== Zea mays LOC100284180 (40S ribosomal protein S24) [C0PNT2] ==

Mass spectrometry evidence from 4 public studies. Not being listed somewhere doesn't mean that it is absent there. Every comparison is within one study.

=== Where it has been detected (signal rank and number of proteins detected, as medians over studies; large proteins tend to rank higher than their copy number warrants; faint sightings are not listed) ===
- root; #430 of 3100 (2 studies, 390 to 480)

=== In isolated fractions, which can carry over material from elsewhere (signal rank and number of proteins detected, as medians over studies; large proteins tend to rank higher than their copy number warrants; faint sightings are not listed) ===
- root, soluble fraction; #95 of 1100 (1 study)
- leaf, depleted of abundant proteins; #540 of 2100 (1 study)